# PPFIA1 (Uncharacterized protein), Bos taurus

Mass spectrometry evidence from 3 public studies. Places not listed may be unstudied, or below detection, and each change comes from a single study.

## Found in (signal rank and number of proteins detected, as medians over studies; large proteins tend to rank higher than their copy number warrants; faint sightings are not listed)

  testis	#2200 of 4400 (1 study)
  MDBK cells	#2100 of 3100 (1 study)
  MDBK cells (Bos taurus with Caprine alphaherpesvirus 1)	#2100 of 3100 (1 study)
  granulosa cells	#2700 of 4100 (1 study)